**Sus scrofa Protein phosphatase 1E (PPM1E)**

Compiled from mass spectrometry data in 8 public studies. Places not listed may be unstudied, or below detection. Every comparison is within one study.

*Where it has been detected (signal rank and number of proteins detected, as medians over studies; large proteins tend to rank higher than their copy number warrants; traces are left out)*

left ventricle [no. 720 of 5000 (1 study)]
right ventricle [no. 830 of 5000 (1 study)]
heart left ventricle [no. 630 of 2400 (2 studies, 620 to 650)]
right atrium [no. 1100 of 5200 (1 study)]
left atrium [no. 1200 of 5200 (1 study)]
cerebral cortex [no. 1200 of 4600 (1 study)]
heart [no. 1100 of 2400 (1 study)]
oocytes [no. 1100 of 1700 (1 study)]
pituitary gland [no. 2000 of 6400 (1 study)]
caudate nucleus [no. 1900 of 5100 (1 study)]

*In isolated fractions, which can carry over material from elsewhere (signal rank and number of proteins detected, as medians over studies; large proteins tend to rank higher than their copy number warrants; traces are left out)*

heart, extracellular matrix [no. 130 of 530 (1 study)]